== VIT_00s0332g00160 (NADH-quinone oxidoreductase subunit D domain-containing protein) in Vitis vinifera ==

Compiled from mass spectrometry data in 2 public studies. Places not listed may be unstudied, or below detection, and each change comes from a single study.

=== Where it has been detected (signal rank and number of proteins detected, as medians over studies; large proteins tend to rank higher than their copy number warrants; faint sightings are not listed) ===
berry skin (Vitis vinifera with Vitis labrusca) | rank 530 of 820 (1 study)
berry skin | rank 650 of 1000 (1 study)
berry skin (Vitis vinifera with Vitis berlandieri with Vitis riparia) | rank 690 of 1000 (1 study)
berry mesocarp | rank 820 of 1400 (1 study)